**Zea mays 50S ribosomal protein L31 (LOC100216899) [B4FKB3]**

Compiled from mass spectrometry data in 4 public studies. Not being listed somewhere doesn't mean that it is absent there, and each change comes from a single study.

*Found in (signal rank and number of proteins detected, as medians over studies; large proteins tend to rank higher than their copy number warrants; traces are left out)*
leaf (Zea mays with Bipolaris maydis) | no. 240 of 680 (1 study)
leaf | no. 920 of 1500 (3 studies, 830 to 1100)

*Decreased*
low nitrogen (10% N) vs high nitrogen (100% N) [leaves of popcorn inbred line L80 (low nitrogen use efficiency) at V6 stage]: 2.2× (n=3)
PEG osmotic stress vs control in sensitive line [leaves of popcorn maize seedlings of the osmotic-sensitive inbred line 1877-3]: 3.8× (n=3)